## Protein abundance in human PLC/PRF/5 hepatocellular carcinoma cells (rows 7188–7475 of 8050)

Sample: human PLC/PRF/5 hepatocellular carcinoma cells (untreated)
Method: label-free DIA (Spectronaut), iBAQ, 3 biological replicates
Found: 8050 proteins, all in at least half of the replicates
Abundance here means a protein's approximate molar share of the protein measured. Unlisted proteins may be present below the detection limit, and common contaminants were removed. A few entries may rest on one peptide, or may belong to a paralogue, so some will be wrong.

| symbol | accession | protein name | abundance (ppm) |
| --- | --- | --- | --- |
| FOSL2 | P15408 | Fos-related antigen 2 | 0.51 |
| SLC39A9 | Q9NUM3 | Zinc transporter ZIP9 | 0.51 |
| DNAH3 | Q8TD57 | Dynein axonemal heavy chain 3 | 0.51 |
| LHFPL2 | Q6ZUX7 | LHFPL tetraspan subfamily member 2 protein | 0.51 |
| MFSD6 | Q6ZSS7 | Major facilitator superfamily domain-containing protein 6 | 0.51 |
| PACS2 | Q86VP3 | Phosphofurin acidic cluster sorting protein 2 | 0.51 |
| SGMS1 | Q86VZ5 | Phosphatidylcholine:ceramide cholinephosphotransferase 1 | 0.51 |
| TTC12 | Q9H892 | Tetratricopeptide repeat protein 12 | 0.51 |
| NISCH | Q9Y2I1 | Nischarin | 0.5 |
| SPTBN2 | O15020 | Spectrin beta chain, non-erythrocytic 2 | 0.5 |
| DMWD | Q09019 | Dystrophia myotonica WD repeat-containing protein | 0.5 |
| FMNL1 | O95466 | Formin-like protein 1 | 0.5 |
| ARHGAP11A | Q6P4F7 | Rho GTPase-activating protein 11A | 0.5 |
| PPP1R35 | Q8TAP8 | Protein phosphatase 1 regulatory subunit 35 | 0.5 |
| NACC2 | Q96BF6 | Nucleus accumbens-associated protein 2 | 0.5 |
| CLSPN | Q9HAW4 | Claspin | 0.5 |
| SH2B1 | Q9NRF2 | SH2B adapter protein 1 | 0.49 |
| TBC1D12 | O60347 | TBC1 domain family member 12 | 0.49 |
| PRICKLE3 | O43900 | Prickle planar cell polarity protein 3 | 0.49 |
| BRD9 | Q9H8M2 | Bromodomain-containing protein 9 | 0.49 |
| STYX | Q8WUJ0 | Serine/threonine/tyrosine-interacting protein | 0.49 |
| ANKIB1 | Q9P2G1 | Ankyrin repeat and IBR domain-containing protein 1 | 0.49 |
| FBXL6 | Q8N531 | F-box/LRR-repeat protein 6 | 0.49 |
| BRIP1 | Q9BX63 | Fanconi anemia group J protein | 0.49 |
| TNRC6A | Q8NDV7 | Trinucleotide repeat-containing gene 6A protein | 0.49 |
| TRIM44 | Q96DX7 | Tripartite motif-containing protein 44 | 0.49 |
| ESRRA | P11474 | Steroid hormone receptor ERR1 | 0.49 |
| B4GALNT1 | Q00973 | Beta-1,4 N-acetylgalactosaminyltransferase 1 | 0.49 |
| PHF2 | O75151 | Lysine-specific demethylase PHF2 | 0.49 |
| RUNDC1 | Q96C34 | RUN domain-containing protein 1 | 0.49 |
| PTPN18 | Q99952 | Tyrosine-protein phosphatase non-receptor type 18 | 0.49 |
| EXTL2 | Q9UBQ6 | Exostosin-like 2 | 0.49 |
| COQ10B | Q9H8M1 | Coenzyme Q-binding protein COQ10 homolog B, mitochondrial | 0.49 |
| BANP | Q8N9N5 | Protein BANP | 0.48 |
| SLC26A2 | P50443 | Sulfate transporter | 0.48 |
| CIBAR1 | A1XBS5 | CBY1-interacting BAR domain-containing protein 1 | 0.48 |
| KLHL9 | Q9P2J3 | Kelch-like protein 9 | 0.48 |
| TFAP2A | P05549 | Transcription factor AP-2-alpha | 0.48 |
| SPG11 | Q96JI7 | Spatacsin | 0.48 |
| GAB1 | Q13480 | GRB2-associated-binding protein 1 | 0.48 |
| MBIP | Q9NS73 | MAP3K12-binding inhibitory protein 1 | 0.48 |
| ZHX3 | Q9H4I2 | Zinc fingers and homeoboxes protein 3 | 0.48 |
| DEF6 | Q9H4E7 | Differentially expressed in FDCP 6 homolog | 0.48 |
| MCAM | P43121 | Cell surface glycoprotein MUC18 | 0.48 |
| ATXN1L | P0C7T5 | Ataxin-1-like | 0.48 |
| ERCC6 | P0DP91 | Chimeric ERCC6-PGBD3 protein | 0.47 |
| TM7SF3 | Q9NS93 | Transmembrane 7 superfamily member 3 | 0.47 |
| CCNT2 | O60583 | Cyclin-T2 | 0.47 |
| SLC41A3 | Q96GZ6 | Solute carrier family 41 member 3 | 0.47 |
| MAD2L1BP | Q15013 | MAD2L1-binding protein | 0.47 |
| ZHX1 | Q9UKY1 | Zinc fingers and homeoboxes protein 1 | 0.47 |
| SIN3B | O75182 | Paired amphipathic helix protein Sin3b | 0.47 |
| SPPL2B | Q8TCT7 | Signal peptide peptidase-like 2B | 0.47 |
| PABIR2 | Q7Z309 | PABIR family member 2 | 0.47 |
| ABCA13 | Q86UQ4 | ATP-binding cassette sub-family A member 13 | 0.47 |
| PCGF2 | P35227 | Polycomb group RING finger protein 2 | 0.47 |
| BCL2L12 | Q9HB09 | Bcl-2-like protein 12 | 0.47 |
| WDR20 | Q8TBZ3 | WD repeat-containing protein 20 | 0.47 |
| TM2D2 | Q9BX73 | TM2 domain-containing protein 2 | 0.46 |
| TBC1D8 | O95759 | TBC1 domain family member 8 | 0.46 |
| FGD5 | Q6ZNL6 | FYVE, RhoGEF and PH domain-containing protein 5 | 0.46 |
| MTMR3 | Q13615 | Phosphatidylinositol-3,5-bisphosphate 3-phosphatase MTMR3 | 0.46 |
| COQ4 | Q9Y3A0 | Ubiquinone biosynthesis protein COQ4 homolog, mitochondrial | 0.46 |
| MYT1L | Q9UL68 | Myelin transcription factor 1-like protein | 0.46 |
| ATF2 | P15336 | Cyclic AMP-dependent transcription factor ATF-2 | 0.46 |
| KANSL1 | Q7Z3B3 | KAT8 regulatory NSL complex subunit 1 | 0.46 |
| ETV3 | P41162 | ETS translocation variant 3 | 0.46 |
| SLFN14 | P0C7P3 | Protein SLFN14 | 0.46 |
| AMN | Q9BXJ7 | Protein amnionless | 0.46 |
| SERAC1 | Q96JX3 | Protein SERAC1 | 0.46 |
| DGKE | P52429 | Diacylglycerol kinase epsilon | 0.46 |
| KDM6A | O15550 | Lysine-specific demethylase 6A | 0.46 |
| RAVER2 | Q9HCJ3 | Ribonucleoprotein PTB-binding 2 | 0.46 |
| JMJD1C | Q15652 | Probable JmjC domain-containing histone demethylation protein 2C | 0.45 |
| SLC6A6 | P31641 | Sodium- and chloride-dependent taurine transporter | 0.45 |
| RASSF2 | P50749 | Ras association domain-containing protein 2 | 0.45 |
| KIF16B | Q96L93 | Kinesin-like protein KIF16B | 0.45 |
| NRDE2 | Q9H7Z3 | Nuclear exosome regulator NRDE2 | 0.45 |
| NSMAF | Q92636 | Protein FAN | 0.45 |
| MED26 | O95402 | Mediator of RNA polymerase II transcription subunit 26 | 0.44 |
| CENPU | Q71F23 | Centromere protein U | 0.44 |
| USP6NL | Q92738 | USP6 N-terminal-like protein | 0.44 |
| ELAC1 | Q9H777 | Zinc phosphodiesterase ELAC protein 1 | 0.44 |
| CRCP | O75575 | DNA-directed RNA polymerase III subunit RPC9 | 0.44 |
| CSPG4 | Q6UVK1 | Chondroitin sulfate proteoglycan 4 | 0.44 |
| MFSD3 | Q96ES6 | Major facilitator superfamily domain-containing protein 3 | 0.44 |
| NPHP4 | O75161 | Nephrocystin-4 | 0.44 |
| RHBDF2 | Q6PJF5 | Inactive rhomboid protein 2 | 0.44 |
| PXDN | Q92626 | Peroxidasin homolog | 0.44 |
| ZNF740 | Q8NDX6 | Zinc finger protein 740 | 0.44 |
| RECQL4 | O94761 | ATP-dependent DNA helicase Q4 | 0.44 |
| SLC20A1 | Q8WUM9 | Sodium-dependent phosphate transporter 1 | 0.44 |
| STARD4 | Q96DR4 | StAR-related lipid transfer protein 4 | 0.44 |
| USP1 | O94782 | Ubiquitin carboxyl-terminal hydrolase 1 | 0.43 |
| TRPC4AP | Q8TEL6 | Short transient receptor potential channel 4-associated protein | 0.43 |
| BNIP2 | Q12982 | BCL2/adenovirus E1B 19 kDa protein-interacting protein 2 | 0.43 |
| ENTR1 | Q96C92 | Endosome-associated-trafficking regulator 1 | 0.43 |
| RNF146 | Q9NTX7 | E3 ubiquitin-protein ligase RNF146 | 0.43 |
| ZSCAN26 | Q16670 | Zinc finger and SCAN domain-containing protein 26 | 0.43 |
| VPS8 | Q8N3P4 | Vacuolar protein sorting-associated protein 8 homolog | 0.43 |
| SPRY1 | O43609 | Protein sprouty homolog 1 | 0.43 |
| ZMYND19 | Q96E35 | Zinc finger MYND domain-containing protein 19 | 0.43 |
| DNAJC12 | Q9UKB3 | DnaJ homolog subfamily C member 12 | 0.42 |
| SNAPC1 | Q16533 | snRNA-activating protein complex subunit 1 | 0.42 |
| ABI3BP | Q7Z7G0 | Target of Nesh-SH3 | 0.42 |
| SORCS1 | Q8WY21 | VPS10 domain-containing receptor SorCS1 | 0.42 |
| NRBP2 | Q9NSY0 | Nuclear receptor-binding protein 2 | 0.42 |
| MIS18BP1 | Q6P0N0 | Mis18-binding protein 1 | 0.42 |
| NPNT | Q6UXI9 | Nephronectin | 0.42 |
| MINDY2 | Q8NBR6 | Ubiquitin carboxyl-terminal hydrolase MINDY-2 | 0.42 |
| ITGA9 | Q13797 | Integrin alpha-9 | 0.42 |
| TTC39B | Q5VTQ0 | Tetratricopeptide repeat protein 39B | 0.42 |
| MTARC1 | Q5VT66 | Mitochondrial amidoxime-reducing component 1 | 0.42 |
| GALC | P54803 | Galactocerebrosidase | 0.42 |
| HHEX | Q03014 | Hematopoietically-expressed homeobox protein HHEX | 0.42 |
| ZNF581 | Q9P0T4 | Zinc finger protein 581 | 0.42 |
| ABL1 | P00519 | Tyrosine-protein kinase ABL1 | 0.42 |
| RAP1GAP2 | Q684P5 | Rap1 GTPase-activating protein 2 | 0.41 |
| TOPORS | Q9NS56 | E3 ubiquitin-protein ligase Topors | 0.41 |
| PPP1R37 | O75864 | Protein phosphatase 1 regulatory subunit 37 | 0.41 |
| ANAPC11 | Q9NYG5 | Anaphase-promoting complex subunit 11 | 0.41 |
| PWWP2A | Q96N64 | PWWP domain-containing protein 2A | 0.41 |
| ELF2 | Q15723 | ETS-related transcription factor Elf-2 | 0.41 |
| SLC6A17 | Q9H1V8 | Sodium-dependent neutral amino acid transporter SLC6A17 | 0.41 |
| TFDP3 | Q5H9I0 | Transcription factor Dp family member 3 | 0.41 |
| MBD4 | O95243 | Methyl-CpG-binding domain protein 4 | 0.41 |
| ZNF292 | O60281 | Zinc finger protein 292 | 0.41 |
| KDM5B | Q9UGL1 | Lysine-specific demethylase 5B | 0.41 |
| WASHC2C | Q9Y4E1 | WASH complex subunit 2C | 0.41 |
| KDM4B | O94953 | Lysine-specific demethylase 4B | 0.4 |
| ZNF813 | Q6ZN06 | Zinc finger protein 813 | 0.4 |
| SLC12A6 | Q9UHW9 | Solute carrier family 12 member 6 | 0.4 |
| PJA1 | Q8NG27 | E3 ubiquitin-protein ligase Praja-1 | 0.4 |
| SNAP25 | P60880 | Synaptosomal-associated protein 25 | 0.4 |
| SEZ6L2 | Q6UXD5 | Seizure 6-like protein 2 | 0.4 |
| REX1BD | Q96EN9 | Required for excision 1-B domain-containing protein | 0.4 |
| NUPR1 | O60356 | Nuclear protein 1 | 0.4 |
| SP4 | Q02446 | Transcription factor Sp4 | 0.4 |
| TEAD4 | Q15561 | Transcriptional enhancer factor TEF-3 | 0.4 |
| RAPGEF1 | Q13905 | Rap guanine nucleotide exchange factor 1 | 0.4 |
| TMEM242 | Q9NWH2 | Transmembrane protein 242 | 0.4 |
| BTBD10 | Q9BSF8 | BTB/POZ domain-containing protein 10 | 0.4 |
| MPP7 | Q5T2T1 | MAGUK p55 subfamily member 7 | 0.4 |
| WDR47 | O94967 | WD repeat-containing protein 47 | 0.4 |
| ZNF580 | Q9UK33 | Zinc finger protein 580 | 0.4 |
| ELOVL1 | Q9BW60 | Very long chain fatty acid elongase 1 | 0.4 |
| CNOT6 | Q9ULM6 | CCR4-NOT transcription complex subunit 6 | 0.4 |
| RCHY1 | Q96PM5 | RING finger and CHY zinc finger domain-containing protein 1 | 0.4 |
| CYP2U1 | Q7Z449 | Cytochrome P450 2U1 | 0.39 |
| TASP1 | Q9H6P5 | Threonine aspartase 1 | 0.39 |
| DROSHA | Q9NRR4 | Ribonuclease 3 | 0.39 |
| DCUN1D3 | Q8IWE4 | DCN1-like protein 3 | 0.39 |
| BTK | Q06187 | Tyrosine-protein kinase BTK | 0.39 |
| INO80 | Q9ULG1 | Chromatin-remodeling ATPase INO80 | 0.39 |
| USP43 | Q70EL4 | Ubiquitin carboxyl-terminal hydrolase 43 | 0.39 |
| RAB3A | P20336 | Ras-related protein Rab-3A | 0.39 |
| STK39 | Q9UEW8 | STE20/SPS1-related proline-alanine-rich protein kinase | 0.39 |
| TRIM2 | Q9C040 | Tripartite motif-containing protein 2 | 0.39 |
| CDC25B | P30305 | M-phase inducer phosphatase 2 | 0.39 |
| HEG1 | Q9ULI3 | Protein HEG homolog 1 | 0.38 |
| FGD6 | Q6ZV73 | FYVE, RhoGEF and PH domain-containing protein 6 | 0.38 |
| COL4A1 | P02462 | Collagen alpha-1(IV) chain | 0.38 |
| CEP135 | Q66GS9 | Centrosomal protein of 135 kDa | 0.38 |
| GAS2L3 | Q86XJ1 | GAS2-like protein 3 | 0.38 |
| ZNF106 | Q9H2Y7 | Zinc finger protein 106 | 0.38 |
| NEK1 | Q96PY6 | Serine/threonine-protein kinase Nek1 | 0.38 |
| COP1 | Q8NHY2 | E3 ubiquitin-protein ligase COP1 | 0.38 |
| SETMAR | Q53H47 | Histone-lysine N-methyltransferase SETMAR | 0.38 |
| ARHGAP19 | Q14CB8 | Rho GTPase-activating protein 19 | 0.38 |
| SREBF2 | Q12772 | Sterol regulatory element-binding protein 2 | 0.38 |
| CUEDC1 | Q9NWM3 | CUE domain-containing protein 1 | 0.38 |
| NCOA4 | Q13772 | Nuclear receptor coactivator 4 | 0.37 |
| UHRF2 | Q96PU4 | E3 ubiquitin-protein ligase UHRF2 | 0.37 |
| RNF10 | Q8N5U6 | E3 ubiquitin-protein ligase RNF10 | 0.37 |
| DNA2 | P51530 | DNA replication ATP-dependent helicase/nuclease DNA2 | 0.37 |
| KAT6A | Q92794 | Histone acetyltransferase KAT6A | 0.37 |
| WWOX | Q9NZC7 | WW domain-containing oxidoreductase | 0.37 |
| FAM76A | Q8TAV0 | Protein FAM76A | 0.37 |
| LRRC8D | Q7L1W4 | Volume-regulated anion channel subunit LRRC8D | 0.37 |
| LEPROT | O15243 | Leptin receptor gene-related protein | 0.37 |
| PREX2 | Q70Z35 | Phosphatidylinositol 3,4,5-trisphosphate-dependent Rac exchanger 2 protein | 0.37 |
| ZNF460 | Q14592 | Zinc finger protein 460 | 0.37 |
| MST1 | P26927 | Hepatocyte growth factor-like protein | 0.37 |
| SPACA9 | Q96E40 | Sperm acrosome-associated protein 9 | 0.37 |
| RPGR | Q92834 | X-linked retinitis pigmentosa GTPase regulator | 0.37 |
| EPC1 | Q9H2F5 | Enhancer of polycomb homolog 1 | 0.37 |
| DPYD | Q12882 | Dihydropyrimidine dehydrogenase [NADP(+)] | 0.36 |
| LRG1 | P02750 | Leucine-rich alpha-2-glycoprotein | 0.36 |
| MED7 | O43513 | Mediator of RNA polymerase II transcription subunit 7 | 0.36 |
| SRSF8 | Q9BRL6 | Serine/arginine-rich splicing factor 8 | 0.36 |
| MLX | Q9UH92 | Max-like protein X | 0.36 |
| HLA-E | P13747 | HLA class I histocompatibility antigen, alpha chain E | 0.36 |
| PEAK1 | Q9H792 | Inactive tyrosine-protein kinase PEAK1 | 0.36 |
| PAN2 | Q504Q3 | PAN2-PAN3 deadenylation complex catalytic subunit PAN2 | 0.36 |
| CENPA | P49450 | Histone H3-like centromeric protein A | 0.36 |
| ASH1L | Q9NR48 | Histone-lysine N-methyltransferase ASH1L | 0.36 |
| ANGEL2 | Q5VTE6 | Protein angel homolog 2 | 0.36 |
| MERTK | Q12866 | Tyrosine-protein kinase Mer | 0.36 |
| SLC16A7 | O60669 | Monocarboxylate transporter 2 | 0.36 |
| GPCPD1 | Q9NPB8 | Glycerophosphocholine phosphodiesterase GPCPD1 | 0.35 |
| CACNB3 | P54284 | Voltage-dependent L-type calcium channel subunit beta-3 | 0.35 |
| E2F3 | O00716 | Transcription factor E2F3 | 0.35 |
| CHST11 | Q9NPF2 | Carbohydrate sulfotransferase 11 | 0.35 |
| AGTR1 | P30556 | Type-1 angiotensin II receptor | 0.35 |
| ZFP64 | Q9NTW7 | Zinc finger protein 64 | 0.35 |
| MOB3A | Q96BX8 | MOB kinase activator 3A | 0.35 |
| MAST2 | Q6P0Q8 | Microtubule-associated serine/threonine-protein kinase 2 | 0.35 |
| TTC21B | Q7Z4L5 | Tetratricopeptide repeat protein 21B | 0.35 |
| IGF1R | P08069 | Insulin-like growth factor 1 receptor | 0.35 |
| RNPC3 | Q96LT9 | RNA-binding region-containing protein 3 | 0.35 |
| PHKA1 | P46020 | Phosphorylase b kinase regulatory subunit alpha, skeletal muscle isoform | 0.35 |
| RALGAPA2 | Q2PPJ7 | Ral GTPase-activating protein subunit alpha-2 | 0.35 |
| DOCK11 | Q5JSL3 | Dedicator of cytokinesis protein 11 | 0.35 |
| ZCCHC4 | Q9H5U6 | rRNA N(6)-adenosine-methyltransferase ZCCHC4 | 0.35 |
| SUSD2 | Q9UGT4 | Sushi domain-containing protein 2 | 0.35 |
| CDK10 | Q15131 | Cyclin-dependent kinase 10 | 0.35 |
| DCP1B | Q8IZD4 | mRNA-decapping enzyme 1B | 0.35 |
| RBBP8 | Q99708 | DNA endonuclease RBBP8 | 0.34 |
| TRAPPC9 | Q96Q05 | Trafficking protein particle complex subunit 9 | 0.34 |
| EPHB1 | P54762 | Ephrin type-B receptor 1 | 0.34 |
| TM4SF1 | P30408 | Transmembrane 4 L6 family member 1 | 0.34 |
| DPEP2 | Q9H4A9 | Dipeptidase 2 | 0.34 |
| DCUN1D4 | Q92564 | DCN1-like protein 4 | 0.34 |
| ZNF732 | B4DXR9 | Zinc finger protein 732 | 0.34 |
| KDM3A | Q9Y4C1 | Lysine-specific demethylase 3A | 0.34 |
| EPHB2 | P29323 | Ephrin type-B receptor 2 | 0.34 |
| RAD54L2 | Q9Y4B4 | Helicase ARIP4 | 0.34 |
| SMURF2 | Q9HAU4 | E3 ubiquitin-protein ligase SMURF2 | 0.34 |
| ZNF169 | Q14929 | Zinc finger protein 169 | 0.34 |
| SACS | Q9NZJ4 | Sacsin | 0.34 |
| ITIH5 | Q86UX2 | Inter-alpha-trypsin inhibitor heavy chain H5 | 0.34 |
| MAML1 | Q92585 | Mastermind-like protein 1 | 0.34 |
| CEP20 | Q96NB1 | Centrosomal protein 20 | 0.34 |
| PLEKHG2 | Q9H7P9 | Pleckstrin homology domain-containing family G member 2 | 0.34 |
| ASB1 | Q9Y576 | Ankyrin repeat and SOCS box protein 1 | 0.33 |
| EME1 | Q96AY2 | Structure-specific endonuclease subunit EME1 | 0.33 |
| MRC2 | Q9UBG0 | C-type mannose receptor 2 | 0.33 |
| DENND5B | Q6ZUT9 | DENN domain-containing protein 5B | 0.33 |
| TSPAN9 | O75954 | Tetraspanin-9 | 0.33 |
| PRELID3B | Q9Y3B1 | PRELI domain containing protein 3B | 0.33 |
| ZCCHC13 | Q8WW36 | Zinc finger CCHC domain-containing protein 13 | 0.33 |
| HMG20B | Q9P0W2 | SWI/SNF-related matrix-associated actin-dependent regulator of chromatin subfamily E member 1-related | 0.33 |
| CEP72 | Q9P209 | Centrosomal protein of 72 kDa | 0.33 |
| TUBAL3 | A6NHL2 | Tubulin alpha chain-like 3 | 0.33 |
| MLLT6 | P55198 | Protein AF-17 | 0.33 |
| DCBLD1 | Q8N8Z6 | Discoidin, CUB and LCCL domain-containing protein 1 | 0.33 |
| SIPA1L1 | O43166 | Signal-induced proliferation-associated 1-like protein 1 | 0.33 |
| PSEN2 | P49810 | Presenilin-2 | 0.33 |
| TMEM87B | Q96K49 | Transmembrane protein 87B | 0.33 |
| TECPR2 | O15040 | Tectonin beta-propeller repeat-containing protein 2 | 0.32 |
| MME | P08473 | Neprilysin | 0.32 |
| FIRRM | Q9NSG2 | FIGNL1-interacting regulator of recombination and mitosis | 0.32 |
| MCF2L | O15068 | Guanine nucleotide exchange factor DBS | 0.32 |
| DALRD3 | Q5D0E6 | DALR anticodon-binding domain-containing protein 3 | 0.32 |
| MAP7 | Q14244 | Ensconsin | 0.32 |
| SMOX | Q9NWM0 | Spermine oxidase | 0.32 |
| ATAD3C | Q5T2N8 | ATPase family AAA domain-containing protein 3C | 0.32 |
| HGF | P14210 | Hepatocyte growth factor | 0.32 |
| FOXA1 | P55317 | Hepatocyte nuclear factor 3-alpha | 0.32 |
| NFKBIL1 | Q9UBC1 | NF-kappa-B inhibitor-like protein 1 | 0.32 |
| APBB2 | Q92870 | Amyloid beta precursor protein binding family B member 2 | 0.32 |
| BRPF1 | P55201 | Peregrin | 0.31 |
| SHC2 | P98077 | SHC-transforming protein 2 | 0.31 |
| NSUN7 | Q8NE18 | Putative methyltransferase NSUN7 | 0.31 |
| DOCK10 | Q96BY6 | Dedicator of cytokinesis protein 10 | 0.31 |
| MT2A | P02795 | Metallothionein-2 | 0.31 |
| MYO9A | B2RTY4 | Unconventional myosin-IXa | 0.31 |
| SLC35A1 | P78382 | CMP-sialic acid transporter | 0.31 |
| RRAD | P55042 | GTP-binding protein RAD | 0.31 |
| MANEAL | Q5VSG8 | Glycoprotein endo-alpha-1,2-mannosidase-like protein | 0.31 |
| STX2 | P32856 | Syntaxin-2 | 0.31 |
| DYNC2H1 | Q8NCM8 | Cytoplasmic dynein 2 heavy chain 1 | 0.31 |
| VCAM1 | P19320 | Vascular cell adhesion protein 1 | 0.31 |
| WWTR1 | Q9GZV5 | WW domain-containing transcription regulator protein 1 | 0.31 |
| SLX4 | Q8IY92 | Structure-specific endonuclease subunit SLX4 | 0.3 |
| LRRC8C | Q8TDW0 | Volume-regulated anion channel subunit LRRC8C | 0.3 |
| SLCO2B1 | O94956 | Solute carrier organic anion transporter family member 2B1 | 0.3 |
| LIMK1 | P53667 | LIM domain kinase 1 | 0.3 |
| KLHL22 | Q53GT1 | Kelch-like protein 22 | 0.3 |
| BACH1 | O14867 | Transcription regulator protein BACH1 | 0.3 |
| BBX | Q8WY36 | HMG box transcription factor BBX | 0.3 |
| PLEKHA2 | Q9HB19 | Pleckstrin homology domain-containing family A member 2 | 0.3 |
| GALNT3 | Q14435 | Polypeptide N-acetylgalactosaminyltransferase 3 | 0.3 |
| COLGALT2 | Q8IYK4 | Procollagen galactosyltransferase 2 | 0.3 |
| GON4L | Q3T8J9 | GON-4-like protein | 0.3 |
| ARMC5 | Q96C12 | Armadillo repeat-containing protein 5 | 0.3 |
| SOX6 | P35712 | Transcription factor SOX-6 | 0.3 |
| TNRC18 | O15417 | Trinucleotide repeat-containing gene 18 protein | 0.29 |